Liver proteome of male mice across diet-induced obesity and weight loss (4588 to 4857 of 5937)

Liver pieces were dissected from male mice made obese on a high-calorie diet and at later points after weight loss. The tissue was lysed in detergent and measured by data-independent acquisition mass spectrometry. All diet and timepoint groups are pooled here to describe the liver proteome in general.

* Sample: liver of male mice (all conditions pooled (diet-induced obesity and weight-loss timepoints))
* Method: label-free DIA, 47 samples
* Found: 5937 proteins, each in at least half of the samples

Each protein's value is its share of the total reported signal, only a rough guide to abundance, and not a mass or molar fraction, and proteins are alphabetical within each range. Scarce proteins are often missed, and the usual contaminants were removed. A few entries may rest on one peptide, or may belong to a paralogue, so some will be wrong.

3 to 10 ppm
AP2-associated protein kinase 1 (Aak1); Mth938 domain-containing protein (Aamdc); Monoacylglycerol lipase ABHD2 (Abhd2); Actin-binding LIM protein 3 (Ablim3); Aftiphilin (Aftph); Protein ELYS (Ahctf1); A-kinase anchor protein 12 (Akap12); RAC-alpha serine/threonine-protein kinase (Akt1); RNA demethylase ALKBH5 (Alkbh5); AMMECR1-like protein (Ammecr1l); Angiopoietin-related protein 3 (Angptl3); Ankyrin repeat domain-containing protein 13D (Ankrd13d); tRNA endonuclease ANKZF1 (Ankzf1).
ADP-ribosylation factor GTPase-activating protein 3 (Arfgap3); Rho GTPase-activating protein 18 (Arhgap18); Rho GTPase-activating protein 5 (Arhgap5); Arf-GAP with SH3 domain, ANK repeat and PH domain-containing protein 1 (Asap1); V-type proton ATPase 116 kDa subunit a 4 (Atp6v0a4); Phospholipid-transporting ATPase IC (Atp8b1); Probable phospholipid-transporting ATPase IIA (Atp9a); Beta-1,4-glucuronyltransferase 1 (B4gat1); Brain acid soluble protein 1 (Basp1); BCAS3 microtubule associated cell migration factor (Bcas3); Carotenoid-cleaving dioxygenase, mitochondrial (Bco2); Beclin-1 (Becn1); BCL2/adenovirus E1B 19 kDa protein-interacting protein 3-like (Bnip3l).
Bromodomain-containing protein 3 (Brd3); Bystin (Bysl); Complement C2 (C2); Caspase activity and apoptosis inhibitor 1 (Caap1); Calcium/calmodulin-dependent protein kinase type 1 (Camk1); Carnosine N-methyltransferase (Carnmt1); Chromobox protein homolog 5 (Cbx5); Coiled-coil domain-containing protein 50 (Ccdc50); Coiled-coil domain-containing protein 9 (Ccdc9); Cyclin-Y (Ccny); Scavenger receptor cysteine-rich type 1 protein M130 (Cd163); CD63 antigen (Cd63); Parafibromin (Cdc73).
MICOS complex subunit Mic25 (Chchd6); Charged multivesicular body protein 7 (Chmp7); Beta-chimaerin (Chn2); CLIP-associating protein 2 (Clasp2); Bis(monoacylglycero)phosphate synthase CLN5 (Cln5); CCR4-NOT transcription complex subunit 11 (Cnot11); Cochlin (Coch); Conserved oligomeric Golgi complex subunit 2 (Cog2); Ubiquinone biosynthesis protein COQ4 homolog, mitochondrial (Coq4); Carboxypeptidase B2 (Cpb2); RNA polymerase II subunit A C-terminal domain phosphatase (Ctdp1); CBP80/20-dependent translation initiation factor (Ctif); CTP synthase 1 (Ctps1).
Neuferricin (Cyb5d2); CYFIP-related Rac1 interactor A (Cyria); Disheveled-associated activator of morphogenesis 1 (Daam1); DDB1- and CUL4-associated factor 13 (Dcaf13); Probable ATP-dependent RNA helicase DDX56 (Ddx56); DnaJ homolog subfamily B member 6 (Dnajb6); DnaJ homolog subfamily C member 8 (Dnajc8); Dynein light chain Tctex-type 1 (Dynlt1); Very long chain fatty acid elongase 6 (Elovl6); Ectonucleoside triphosphate diphosphohydrolase 1 (Entpd1); Band 4.1-like protein 4B (Epb41l4b); Exosome complex component 10 (Exosc10); FAST kinase domain-containing protein 2, mitochondrial (Fastkd2).
Ficolin-1 (Fcn1); Formin-binding protein 1 (Fnbp1); Transcriptional repressor p66-beta (Gatad2b); Guanylate-binding protein 2 (Gbp2); GRIP and coiled-coil domain-containing protein 1 (Gcc1); GRIP and coiled-coil domain-containing protein 2 (Gcc2); Alpha-galactosidase A (Gla); Glomulin (Glmn); Glycolipid transfer protein (Gltp); Glycosylphosphatidylinositol-anchored high density lipoprotein-binding protein 1 (Gpihbp1); G-protein coupled receptor family C group 5 member C (Gprc5c); Protein C10 (Grcc10); General transcription factor 3C polypeptide 5 (Gtf3c5).
Hepcidin-2 (Hamp2/Hamp); Huntingtin-interacting protein 1 (Hip1); Heat shock 70 kDa protein 1-like (Hspa1l); 5-hydroxytryptamine receptor 5B (Htr5b); Intraflagellar transport protein 20 homolog (Ift20); Ig lambda-2 chain C region (Iglc2); NF-kappa-B essential modulator (Ikbkg); Pro-interleukin-16 (Il16); Interleukin-6 receptor subunit beta (Il6st); Integrin-linked kinase-associated serine/threonine phosphatase 2C (Ilkap); Integrator complex subunit 11 (Ints11); Integrator complex subunit 3 (Ints3); Integrator complex subunit 7 (Ints7).
Importin-11 (Ipo11); Interleukin-1 receptor-associated kinase 4 (Irak4); Interferon regulatory factor 6 (Irf6); Iron-sulfur cluster assembly 1 homolog, mitochondrial (Isca1); Protein IWS1 homolog (Iws1); E3 ubiquitin-protein ligase KCMF1 (Kcmf1); Lysine-specific demethylase 6A (Kdm6a); KICSTOR complex protein kaptin (Kptn); Laminin subunit beta-1 (Lamb1); Hepatic triacylglycerol lipase (Lipc); G-protein coupled receptor-associated protein LMBRD2 (Lmbrd2); U6 snRNA-associated Sm-like protein LSm5 (Lsm5); Cell growth-regulating nucleolar protein (Lyar).
Membrane-associated guanylate kinase, WW and PDZ domain-containing protein 1 (Magi1); Endoplasmic reticulum mannosyl-oligosaccharide 1,2-alpha-mannosidase (Man1b1); Mitogen-activated protein kinase kinase kinase 5 (Map3k5); MAP7 domain-containing protein 1 (Map7d1); Mannan-binding lectin serine protease 1 (Masp1); Mannan-binding lectin serine protease 2 (Masp2); Mini-chromosome maintenance complex-binding protein (Mcmbp); eEF1A lysine and N-terminal methyltransferase (Mettl13); Lysosomal dipeptide transporter MFSD1 (Mfsd1); Major facilitator superfamily domain-containing protein 3 (Mfsd3); Target of rapamycin complex subunit LST8 (Mlst8); Myeloid cell nuclear differentiation antigen-like protein (Mndal); Multiple PDZ domain protein (Mpdz).
Large ribosomal subunit protein uL30m (Mrpl30); Small ribosomal subunit protein mS40 (Mrps18b); Phosphatidylinositol-3-phosphate phosphatase MTMR1 (Mtmr1); Myogenesis-regulating glycosidase (Myorg); N-alpha-acetyltransferase 20 (Naa20); N-alpha-acetyltransferase 80 (Naa80); Nucleoporin NDC1 (Ndc1); NADH dehydrogenase (ubiquinone) complex I, assembly factor 6 (Ndufaf6); Nuclear factor 1 X-type (Nfix); Nuclear factor NF-kappa-B p105 subunit (Nfkb1); Ninjurin-1 (Ninj1); Nischarin (Nisch); Polynucleotide 5'-hydroxyl-kinase NOL9 (Nol9).
Nitric oxide synthase-interacting protein (Nosip); 5'-nucleotidase (Nt5e); N-terminal Xaa-Pro-Lys N-methyltransferase 1 (Ntmt1); ADP-ribose pyrophosphatase, mitochondrial (Nudt9); Nuclear pore complex protein Nup133 (Nup133); Nucleoporin Nup37 (Nup37); Protein O-GlcNAcase (Oga); Oxysterol-binding protein-related protein 2 (Osbpl2); Ig heavy chain V regions TEPC 15/S107/HPCM1/HPCM2/HPCM3 (P01787); p21-activated protein kinase-interacting protein 1 (Pak1ip1); Peroxisomal N(1)-acetyl-spermine/spermidine oxidase (Paox); Protein mono-ADP-ribosyltransferase PARP10 (Parp10); PCI domain-containing protein 2 (Pcid2).
3-phosphoinositide-dependent protein kinase 1 (Pdpk1); Platelet endothelial cell adhesion molecule (Pecam1); Phosphatase and actin regulator 4 (Phactr4); Pleckstrin homology-like domain family B member 2 (Phldb2); Phosphatidylinositol 4-kinase type 2-beta (Pi4k2b); Phosphatidylinositol 5-phosphate 4-kinase type-2 alpha (Pip4k2a); Serine/threonine-protein kinase N2 (Pkn2); Plakophilin-4 (Pkp4); 1-phosphatidylinositol 4,5-bisphosphate phosphodiesterase beta-1 (Plcb1); Phospholipid phosphatase 1 (Plpp1); Patatin-like phospholipase domain-containing protein 7 (Pnpla7); Protein O-glucosyltransferase 1 (Poglut1); Nuclear envelope pore membrane protein POM 121 (Pom121).
Protein phosphatase 1L (Ppm1l); Serine/threonine-protein phosphatase 1 regulatory subunit 10 (Ppp1r10); Protein phosphatase 1 regulatory subunit 12C (Ppp1r12c); Protein kinase C eta type (Prkch); Serine/threonine-protein kinase D2 (Prkd2); PH and SEC7 domain-containing protein 3 (Psd3); Proteasome assembly chaperone 4 (Psmg4); Tyrosine-protein phosphatase non-receptor type 12 (Ptpn12); Tyrosine-protein phosphatase non-receptor type 2 (Ptpn2); Tyrosine-protein phosphatase non-receptor type 9 (Ptpn9); Receptor-type tyrosine-protein phosphatase kappa (Ptprk); UPF0729 protein C18orf32 homolog (Q91WE4); Uncharacterized protein C6orf132 homolog (Q91Z58).
Ras-related protein Rab-33B (Rab33b/Rab33a); Rab GTPase-binding effector protein 1 (Rabep1); DNA repair protein RAD50 (Rad50); Retinoblastoma-binding protein 5 (Rbbp5); RNA-binding protein 15 (Rbm15); RNA-binding protein 27 (Rbm27); RNA-binding protein 7 (Rbm7); Replication factor C subunit 2 (Rfc2); Ras and Rab interactor 3 (Rin3); RAD50-interacting protein 1 (Rint1); E3 ubiquitin-protein ligase RNF14 (Rnf14); RING finger protein 214 (Rnf214); E3 ubiquitin-protein ligase RNF5 (Rnf5).
mRNA-capping enzyme (Rngtt); RNA-binding protein Ro60 (RO60); Rho-associated protein kinase 2 (Rock2); Ribonucleoside-diphosphate reductase large subunit (Rrm1); Probable ribosome biogenesis protein RLP24 (Rsl24d1); Replication termination factor 2 (Rtf2); Protein-associating with the carboxyl-terminal domain of ezrin (Scyl3); Succinate dehydrogenase assembly factor 4, mitochondrial (Sdhaf4); Selenoprotein W (Selenow); Semaphorin-4G (Sema4g); Serpin A11 (Serpina11); Pigment epithelium-derived factor (Serpinf1); Small G protein signaling modulator 3 (Sgsm3).
Protein Shroom3 (Shroom3); SID1 transmembrane family member 2 (Sidt2); Serine/threonine-protein kinase SIK3 (Sik3); Sickle tail protein (Skt); Monocarboxylate transporter 8 (Slc16a2); Solute carrier family 23 member 1 (Slc23a1); Mitochondrial outer membrane protein SLC25A46 (Slc25a46); Proton-coupled zinc antiporter SLC30A5 (Slc30a5); Adenosine 3'-phospho 5'-phosphosulfate transporter 1 (Slc35b2); Solute carrier family 35 member F6 (Slc35f6); Multidrug and toxin extrusion protein 1 (Slc47a1); SWI/SNF-related matrix-associated actin-dependent regulator of chromatin subfamily A member 2 (Smarca2); SWI/SNF-related matrix-associated actin-dependent regulator of chromatin subfamily D member 2 (Smarcd2).
Nuclear autoantigen Sp-100 (Sp100); Spartin (Spart); Maspardin (Spg21); Serine palmitoyltransferase 2 (Sptlc2); S1 RNA-binding domain-containing protein 1 (Srbd1); Serine/arginine-rich splicing factor 9 (Srsf9); Cohesin subunit SA-1 (Stag1); Stromal interaction molecule 2 (Stim2); Syntaxin-6 (Stx6); Syntaxin-binding protein 1 (Stxbp1); Transcription elongation factor SPT6 (Supt6h); Transcription initiation factor TFIID subunit 9B (Taf9b/Taf9); Transmembrane anterior posterior transformation protein 1 (Tapt1).
TBC1 domain family member 2B (Tbc1d2b); TBC1 domain family member 5 (Tbc1d5); F-box-like/WD repeat-containing protein TBL1XR1 (Tbl1xr1); Transducin beta-like protein 3 (Tbl3); T-cell activation inhibitor, mitochondrial (TCAIM); Ribosome quality control complex subunit TCF25 (Tcf25); Treacle protein (Tcof1); Telomerase protein component 1 (Tep1); THO complex subunit 5 homolog (Thoc5); tRNA (guanine(6)-N(2))-methyltransferase THUMP3 (Thumpd3); Transmembrane protein 168 (Tmem168); Cell cycle control protein 50B (Tmem30b); Trinucleotide repeat-containing gene 6B protein (Tnrc6b).
Target of EGR1 protein 1 (Toe1); TOM1-like protein 2 (Tom1l2); TOX high mobility group box family member 4 (Tox4); Translocating chain-associated membrane protein 2 (Tram2); Trafficking protein particle complex subunit 12 (Trappc12); Trafficking protein particle complex subunit 6B (Trappc6b); Tripartite motif-containing protein 12A (Trim12a); E3 ubiquitin-protein ligase TRIM56 (Trim56); Tuberin (Tsc2); Tetraspanin-14 (Tspan14); Tetraspanin-8 (Tspan8); Tetratricopeptide repeat protein 32 (Ttc32); Tetratricopeptide repeat protein 9C (Ttc9c).
UBX domain-containing protein 7 (Ubxn7); Uracil phosphoribosyltransferase homolog (Uprt); Vesicle transport protein USE1 (Use1); Ubiquitin carboxyl-terminal hydrolase 12 (Usp12); U3 small nucleolar RNA-associated protein 18 homolog (Utp18); Guanine nucleotide exchange factor VAV2 (Vav2); Spermatogenesis-defective protein 39 homolog (Vipas39); Vacuolar protein sorting-associated protein 37B (Vps37b); Tryptophan--tRNA ligase, mitochondrial (Wars2); WD repeat-containing protein 48 (Wdr48); WD repeat-containing protein 81 (Wdr81); Pre-mRNA-splicing regulator WTAP (Wtap); NEDD4-like E3 ubiquitin-protein ligase WWP1 (Wwp1).
E3 ubiquitin-protein ligase XIAP (Xiap); YLP motif-containing protein 1 (Ylpm1); Protein yippee-like 5 (Ypel5); Zinc finger CCCH domain-containing protein 14 (Zc3h14); Zinc finger CCCH domain-containing protein 4 (Zc3h4); Zinc finger C3HC-type protein 1 (Zc3hc1); Abscission/NoCut checkpoint regulator (Zfyve19); Zinc finger protein 385A (Znf385a); Zinc finger protein 593 (Znf593); E3 ubiquitin-protein ligase ZNRF2 (Znrf2).